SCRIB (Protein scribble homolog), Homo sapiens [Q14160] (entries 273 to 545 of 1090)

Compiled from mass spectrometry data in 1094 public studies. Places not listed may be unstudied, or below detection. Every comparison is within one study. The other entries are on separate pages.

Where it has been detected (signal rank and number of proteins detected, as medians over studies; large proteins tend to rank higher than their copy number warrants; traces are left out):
H441 cells: no. 1800 of 7600 (3 studies)
THP-1 macrophages: no. 1600 of 5500 (3 studies, 1300 to 3300)
HEK293T cells: no. 1500 of 5400 (44 studies, middle half 1100 to 1900)
MDA-MB-231 cells: no. 1500 of 4900 (31 studies, middle half 1100 to 2100)
HBEC3-KT cells: no. 1400 of 4600 (1 study)
liver spheroids: no. 1600 of 5900 (1 study)
T24 cells: no. 1600 of 5700 (3 studies, 960 to 2100)
choroid plexus organoids: no. 1700 of 6300 (1 study)
BJ-5ta cells: no. 1700 of 6400 (1 study)
pancreatic cancer cell lines: no. 1300 of 3500 (1 study)
NUGC cells: no. 1000 of 2200 (1 study)
ReN-derived astrocytes: no. 1000 of 2300 (1 study)
UT-7 cells: no. 1600 of 5900 (1 study)
CHP-212 cells: no. 940 of 1900 (1 study)
SeAx cells: no. 1300 of 3500 (1 study)
SK-N-SH cells (Homo sapiens with West Nile virus): no. 1200 of 3200 (1 study)
SK-N-BE(2) cells (Homo sapiens with Human alphaherpesvirus 3): no. 1600 of 5600 (1 study)
HaCaT cells: no. 1800 of 7100 (4 studies, 1100 to 2300)
HFF-1 cells: no. 1800 of 7200 (2 studies, 1600 to 2100)
RERF-LC-KJ cells: no. 1200 of 3300 (1 study)
T-REx-293 cells: no. 1800 of 7100 (2 studies, 1300 to 2400)
UM-UC-3 cells: no. 1400 of 4100 (2 studies, 1200 to 1600)
Huh7 cells: no. 1900 of 7200 (11 studies, middle half 1400 to 2200)
glioblastoma cells: no. 1800 of 6400 (5 studies, 1200 to 2800)
SW1463 cells: no. 2000 of 8600 (1 study)
trophectoderm-like cells: no. 2000 of 8600 (1 study)
MV4-11 cells: no. 1800 of 6700 (5 studies, 1100 to 2300)
RD cells: no. 1900 of 7700 (2 studies, 1800 to 2100)
lung microvascular endothelial cells: no. 1500 of 4600 (1 study)
MKL-1 cells (Homo sapiens with Merkel cell polyomavirus): no. 1400 of 3900 (1 study)
valve interstitial cells: no. 1900 of 7600 (1 study)
glioblastoma stem cells: no. 1200 of 2900 (2 studies, 720 to 1700)
DLD-1 cells: no. 1400 of 3800 (9 studies, middle half 1100 to 1900)
OV231 cells: no. 1900 of 7200 (1 study)
midbrain organoids: no. 1500 of 4400 (2 studies, 1400 to 1600)
luminal progenitor cells: no. 1700 of 5800 (1 study)
podocytes: no. 1200 of 2700 (2 studies, 720 to 1600)
exocrine pancreas parenchyma: no. 1700 of 5900 (1 study)
HPAC cells: no. 1500 of 4300 (2 studies, 1400 to 1500)
HL-60 cells: no. 1700 of 5800 (2 studies, 1300 to 2100)
mesenchymal stem cells: no. 1900 of 6900 (2 studies, 1600 to 2100)
endothelial cells: no. 1500 of 4300 (1 study)
GAMG cells: no. 1900 of 7000 (2 studies, 1700 to 2100)
Ishikawa cells: no. 1700 of 5400 (2 studies, 970 to 2400)
ES-2 cells: no. 1600 of 4800 (1 study)
BT-20 cells: no. 1800 of 6000 (2 studies, 1200 to 2300)
pancreatic duct-like organoids: no. 1600 of 5200 (2 studies, 1500 to 1800)
H9 embryonic stem cells: no. 1500 of 4600 (1 study)
TEX cells: no. 1900 of 6800 (1 study)
kidney: no. 1400 of 3900 (5 studies, 610 to 2300)
HEK293T cells (Homo sapiens with Severe acute respiratory syndrome coronavirus 2): no. 1700 of 5200 (1 study)
bone marrow mesenchymal stem cells: no. 1700 of 5500 (2 studies, 1400 to 2000)
HPAF-II cells: no. 1600 of 4900 (1 study)
interventricular septum: no. 1700 of 5400 (1 study)
hESC-derived organoids: no. 1900 of 7200 (1 study)
glioblastoma tumor: no. 1300 of 3100 (1 study)
B cells: no. 1600 of 4900 (2 studies, 1500 to 1700)
SKOV3-IP1 cells: no. 1800 of 6300 (1 study)
Caco-2 cells (Homo sapiens with Severe acute respiratory syndrome coronavirus 2): no. 1600 of 5100 (4 studies, 1400 to 2500)
N/TERT keratinocytes: no. 1600 of 4700 (1 study)
MIA PaCa-2 cells: no. 1800 of 6100 (8 studies, middle half 1400 to 2600)
prostate cancer cells: no. 2100 of 8400 (2 studies, 1900 to 2400)
A549-ACE2 cells (Homo sapiens with Severe acute respiratory syndrome-related coronavirus): no. 1800 of 5700 (1 study)
PL-21 cells: no. 1800 of 5700 (1 study)
SK-N-BE(2) cells: no. 1900 of 6600 (2 studies, 1300 to 2400)
liver sinusoidal endothelial cells: no. 1900 of 6800 (1 study)
brain: no. 1600 of 4900 (4 studies, 1500 to 2300)
WM239A cells: no. 2000 of 7200 (1 study)
HFF-1 cells (Homo sapiens with Human betaherpesvirus 5): no. 1700 of 5100 (1 study)
cholangiocytes: no. 2000 of 7500 (1 study)
synovial membrane: no. 2000 of 7000 (1 study)
KM12 cells: no. 1700 of 5500 (2 studies, 1400 to 2100)
urothelial tumor cells: no. 1400 of 3700 (1 study)
pancreatic islets: no. 1600 of 4700 (3 studies, 930 to 2300)
epidermis: no. 1200 of 2600 (1 study)
A375 cells: no. 1800 of 6000 (13 studies, middle half 1600 to 2200)
HCC1937 cells: no. 1500 of 4100 (1 study)
hepatic progenitor cells: no. 1400 of 3400 (1 study)
SK-OV-3 cells: no. 1600 of 4400 (4 studies, 1100 to 1800)
esophagus: no. 1600 of 4600 (4 studies, 900 to 2200)
AC16 cells (Homo sapiens with Severe acute respiratory syndrome coronavirus 2): no. 1600 of 4400 (1 study)
pancreatic tumor: no. 2200 of 8200 (2 studies, 2100 to 2200)
trophoblast stem cells: no. 1700 of 5200 (2 studies, 1400 to 2100)
intestinal organoid monolayers (Homo sapiens with microbial community): no. 1900 of 6300 (1 study)
THP-1 cells (Homo sapiens with Semliki Forest virus): no. 1700 of 4900 (1 study)
iPS cells: no. 1500 of 3800 (4 studies, 1200 to 2300)
H1299 cells: no. 2100 of 7300 (3 studies, 1900 to 2500)
stem cell-derived islets: no. 1700 of 4700 (1 study)
OECM-1 cells: no. 2000 of 6700 (1 study)
testis: no. 1900 of 5700 (1 study)
HPNE cells: no. 1700 of 4900 (1 study)
myoblasts (Homo sapiens with Zika virus): no. 1400 of 3300 (1 study)
KG-1a cells: no. 1900 of 6000 (1 study)
RS4;11 cells: no. 1900 of 5800 (1 study)
NCI-H838 cells: no. 1400 of 3100 (1 study)
RPE1 cells: no. 1800 of 5100 (2 studies, 1500 to 2100)
BE(2)-C cells: no. 1800 of 5400 (2 studies, 1400 to 2300)
myoblasts: no. 1400 of 3400 (1 study)
JSQ-3 cells: no. 1400 of 3300 (1 study)
keratinocytes: no. 1600 of 4200 (4 studies, 490 to 2700)
placental villi (Homo sapiens with Zika virus): no. 1400 of 3200 (1 study)
PEO1 cells: no. 2000 of 6300 (1 study)
A431 cells: no. 2300 of 7900 (3 studies, 1100 to 2700)
H460 cells: no. 1800 of 4800 (2 studies, 1400 to 2100)
neural stem cell spheroids: no. 1300 of 2600 (1 study)
CD34+ hematopoietic stem/progenitor cells: no. 2100 of 7000 (1 study)
KGN cells: no. 1600 of 4100 (3 studies, 1600 to 2100)
astrocytes: no. 1800 of 4800 (2 studies, 970 to 2600)
stem cell-derived cerebral organoids: no. 1900 of 5600 (1 study)
hepatocytes: no. 1500 of 3500 (7 studies, 1400 to 2700)
granulosa cells: no. 1600 of 4000 (4 studies, 1300 to 2600)
skeletal muscle fibers: no. 1400 of 2800 (2 studies, 1200 to 1600)
DU145 cells: no. 2000 of 6200 (2 studies, 1700 to 2400)
SK-MEL-147 cells: no. 2300 of 8000 (1 study)
liver metastasis: no. 2200 of 7000 (1 study)
HepG2 cells: no. 2000 of 6000 (20 studies, middle half 1600 to 2600)
colon: no. 1700 of 4400 (7 studies, 810 to 2600)
lung tumor: no. 1800 of 4700 (5 studies, 1200 to 2900)
NB4 cells: no. 2000 of 6000 (1 study)
OV81.2 cells: no. 2200 of 7200 (1 study)
MO3.13 cells: no. 1500 of 3200 (1 study)
SF188 cells: no. 1400 of 2800 (1 study)
transplanted colon organoids: no. 1800 of 4700 (1 study)
exocrine pancreas: no. 2000 of 5800 (2 studies)
umbilical vein endothelial cells: no. 2000 of 5900 (3 studies, 1600 to 2600)
CHLA-266 cells: no. 1400 of 2700 (1 study)
bile duct: no. 1800 of 4600 (1 study)
low-grade serous ovarian cancer cells: no. 1500 of 3400 (1 study)
adrenal gland: no. 2200 of 6900 (2 studies, 1700 to 2700)
pancreas: no. 2100 of 6200 (3 studies, 920 to 2100)
synovial fibroblasts: no. 2100 of 6000 (1 study)
MEG-01 cells: no. 2300 of 7300 (2 studies, 2200 to 2300)
K562 cells: no. 2100 of 6200 (20 studies, middle half 1600 to 2500)
HEK293A cells: no. 1800 of 4400 (1 study)
AsPC-1 cells: no. 1700 of 4000 (3 studies, 1400 to 1700)
Huh1 cells: no. 2100 of 5900 (2 studies, 1500 to 2700)
A375R cells: no. 2000 of 5600 (1 study)
neuroblastoma cells: no. 1700 of 3800 (1 study)
H1944 cells: no. 1400 of 2700 (1 study)
HEK293 Flp-In cells: no. 2500 of 8400 (1 study)
prefrontal cortex: no. 2500 of 8500 (1 study)
HD-MB03 cells: no. 1800 of 4300 (2 studies, 1700 to 1900)
SUM159PT cells: no. 2100 of 5600 (5 studies, 1100 to 3700)
iPSC-derived dopaminergic neurons: no. 2600 of 8800 (1 study)
SK-MEL-2 cells: no. 2200 of 6600 (1 study)
brain microvascular endothelial cells: no. 1900 of 4900 (5 studies, 1500 to 2300)
pancreatic stroma: no. 2000 of 5300 (1 study)
hTERT RPE-1 cells: no. 2400 of 7100 (3 studies, 1000 to 3900)
adipose-derived stem cells: no. 1500 of 3100 (1 study)
metastatic tumor: no. 1300 of 2100 (1 study)
high-grade glioma: no. 1600 of 3500 (2 studies, 1400 to 1900)
jejunal mucosa: no. 2300 of 6400 (1 study)
hepatic stellate cells: no. 2300 of 6400 (1 study)
placenta: no. 1400 of 2500 (1 study)
nasal mucosa: no. 1800 of 4000 (1 study)
colorectal tumor: no. 2000 of 5100 (4 studies, 120 to 2700)
MKN45 cells: no. 1400 of 2400 (1 study)
bronchial epithelial cells: no. 1900 of 4600 (2 studies, 1400 to 2400)
breast: no. 2300 of 6600 (2 studies, 1200 to 3400)
BLM cells: no. 2500 of 7700 (1 study)
heart left ventricle: no. 2100 of 5500 (3 studies, 1200 to 3000)
epidermis of skin equivalent: no. 1700 of 3700 (1 study)
fibroblasts: no. 2100 of 5700 (6 studies, 1400 to 3100)
lung: no. 2000 of 4700 (5 studies, 1600 to 3000)
BT12 cells: no. 1400 of 2400 (1 study)
SU-DIPGXIII cells: no. 1500 of 2600 (1 study)
articular chondrocytes: no. 2400 of 7200 (1 study)
intestine: no. 1500 of 2600 (1 study)
LX-2 cells: no. 2400 of 7300 (2 studies, 1900 to 3000)
HFFF-TERT fibroblasts (Homo sapiens with Vaccinia virus): no. 2400 of 6900 (2 studies, 2100 to 2700)
2102Ep cells: no. 1600 of 3200 (1 study)
alveolar type 2 epithelial cells: no. 1500 of 2600 (1 study)
WPMY-1 cells: no. 1600 of 3100 (1 study)
SET-2 cells: no. 2200 of 5900 (1 study)
LPS141 cells: no. 2400 of 6600 (1 study)
endothelial colony forming cells: no. 2700 of 8300 (1 study)
colon cancer cells: no. 2300 of 6100 (1 study)
SCC61 cells: no. 1700 of 3300 (1 study)
dermal lymphatic endothelial cells: no. 2000 of 4600 (1 study)
head and neck squamous cell carcinoma tumor: no. 2800 of 9200 (1 study)
dental pulp stem cells: no. 2000 of 4400 (1 study)
cortical plate: no. 1500 of 2600 (1 study)
brainstem organoids: no. 1600 of 3000 (1 study)
iPSC-derived podocytes: no. 1700 of 3400 (1 study)
SNU-387 cells: no. 2400 of 6300 (2 studies, 1100 to 3700)
AC16 cells: no. 2400 of 6500 (2 studies, 2400 to 2500)
OKF6/TERT1 cells: no. 1900 of 4100 (1 study)
WM-266-4 cells: no. 1500 of 2500 (1 study)
HUVEC: no. 2600 of 7500 (4 studies, 2400 to 3200)
bone marrow mesenchymal stromal cells: no. 2100 of 4800 (2 studies)
dermal fibroblasts: no. 2200 of 5300 (6 studies, 1800 to 3200)
Huh7 xenograft tumor (Homo sapiens with Mus musculus): no. 2000 of 4400 (1 study)
kidney organoids: no. 1900 of 3800 (2 studies, 1800 to 2000)
HT-1080 cells: no. 2200 of 5000 (5 studies, 730 to 3400)
HFFF-TERT fibroblasts: no. 2500 of 6900 (2 studies, 2000 to 3000)
tumor pericytes: no. 2300 of 5600 (1 study)
SQ20B cells: no. 1700 of 3200 (1 study)
internal thoracic artery endothelial cells: no. 1700 of 3000 (1 study)
HFFF-TERT fibroblasts (Homo sapiens with Human betaherpesvirus 5): no. 2600 of 7000 (2 studies, 2200 to 3000)
NCI-H292 cells: no. 1400 of 2000 (1 study)
kidney endothelial cells: no. 2800 of 8500 (1 study)
T cells: no. 2200 of 5100 (3 studies, 2100 to 2500)
MKN cells: no. 1500 of 2200 (1 study)
visceral adipose tissue: no. 1500 of 2300 (1 study)
jejunal enterocytes: no. 2400 of 6200 (1 study)
Jurkat cells: no. 2600 of 6800 (11 studies, middle half 2400 to 2900)
colon mucosa: no. 2000 of 4200 (3 studies, 1900 to 2200)
ALL-SIL cells: no. 1800 of 3300 (1 study)
IMR-90 cells: no. 2700 of 7500 (1 study)
temporal cortex: no. 2300 of 5300 (1 study)
primary hepatocytes: no. 2300 of 5400 (2 studies, 2200 to 2500)
CD4+ T cells: no. 2800 of 7700 (2 studies, 2300 to 3200)
MDA-MB-415 cells: no. 2000 of 4000 (1 study)
cardiac organoids: no. 2300 of 5200 (2 studies, 1900 to 2600)
PC-3 and PC-3M cells: no. 1600 of 2600 (1 study)
SK-MEL-239 cells: no. 2200 of 4700 (1 study)
DAOY cells: no. 2400 of 5900 (2 studies, 2000 to 2900)
iPSC-derived endothelial cells: no. 2600 of 6700 (1 study)
HaCaT cells (Homo sapiens with Human alphaherpesvirus 1): no. 2400 of 5800 (1 study)
pancreatic tumor epithelium: no. 1800 of 3200 (1 study)
Caco-2 cells: no. 2600 of 6800 (3 studies, 1500 to 3300)
NCI-H2030 cells: no. 2400 of 5600 (2 studies, 2300 to 2400)
iPSC-derived cardioids: no. 2200 of 4600 (1 study)
white matter: no. 2300 of 5200 (2 studies, 2300 to 2400)
NCI-H1975 cells: no. 2400 of 5500 (2 studies, 1700 to 3000)
H226 cells: no. 1800 of 3100 (1 study)
SW48 cells: no. 1900 of 3400 (1 study)
QBI-293 cells: no. 2700 of 7000 (1 study)
iPSC-derived macrophages: no. 2700 of 7200 (2 studies, 2600 to 2900)
HK-2 cells: no. 2200 of 4600 (2 studies, 1500 to 2900)
A431/CCKBR cells: no. 1900 of 3500 (1 study)
SCC-25 cells: no. 1900 of 3300 (1 study)
skeletal muscle: no. 2300 of 5100 (1 study)
ChiPS4 cells: no. 2000 of 3900 (1 study)
LS174T cells: no. 2200 of 4700 (2 studies, 2100 to 2300)
glioblastoma primary cells: no. 1800 of 3200 (1 study)
subcutaneous adipose tissue: no. 2300 of 4800 (2 studies, 1700 to 2800)
iPSC-derived microglia: no. 2700 of 6700 (2 studies, 1700 to 3700)
SK-N-BE(2)-C cells: no. 2300 of 4700 (1 study)
NT2-D1 cells: no. 2300 of 4800 (1 study)
MM.1S cells: no. 2500 of 5600 (6 studies, 1300 to 4200)
heart: no. 1700 of 2800 (1 study)
lung endothelial cells: no. 3000 of 8500 (1 study)
HepAD38 cells: no. 2200 of 4400 (1 study)
hippocampus: no. 2100 of 4200 (3 studies, 1500 to 2500)
iPSC-derived neurons: no. 2700 of 6800 (6 studies, 1100 to 3500)
aortic endothelial cells: no. 3100 of 8600 (1 study)
stem cell-derived cardiomyocyte aggregates: no. 2100 of 4000 (1 study)
brain endothelial cells: no. 3100 of 8500 (1 study)
liver: no. 2300 of 4800 (18 studies, middle half 1800 to 2900)
cardiac endothelial cells: no. 3100 of 8400 (1 study)
skin fibroblasts: no. 2100 of 3900 (8 studies, middle half 1600 to 2500)
MelJuSo cells: no. 2400 of 5000 (2 studies, 2200 to 2600)
monocytes: no. 2100 of 3900 (1 study)
ML-2 cells: no. 2600 of 5800 (1 study)
ACHN cells: no. 2000 of 3400 (1 study)
intrahepatic cholangiocarcinoma cell lines: no. 1700 of 2700 (1 study)
RCC4 cells: no. 2700 of 6300 (1 study)
cultured adipocytes: no. 2600 of 6000 (1 study)
gingival fibroblasts (Homo sapiens with Human alphaherpesvirus 1): no. 2500 of 5200 (1 study)
olfactory neuroepithelial cells: no. 1900 of 2900 (1 study)
143B cells: no. 2300 of 4500 (1 study)
Burkitt lymphoma tumor: no. 2400 of 4900 (1 study)
NCI-H1650 cells: no. 2000 of 3300 (1 study)
peripheral blood mononuclear cells: no. 2700 of 6100 (4 studies, 2200 to 4100)
nasal epithelium ALI culture: no. 2300 of 4300 (1 study)
H1975 cells: no. 1900 of 3000 (1 study)
vertebra bone marrow: no. 2600 of 5400 (1 study)
Panc-1 cells: no. 2800 of 6600 (5 studies, 1600 to 3500)
AGS cells: no. 2600 of 5300 (3 studies, 1600 to 3100)
hepatocyte spheroids: no. 2000 of 3200 (3 studies, 1300 to 2100)
blood outgrowth endothelial cells: no. 3200 of 8300 (1 study)
perirhinal cortex: no. 2500 of 4900 (1 study)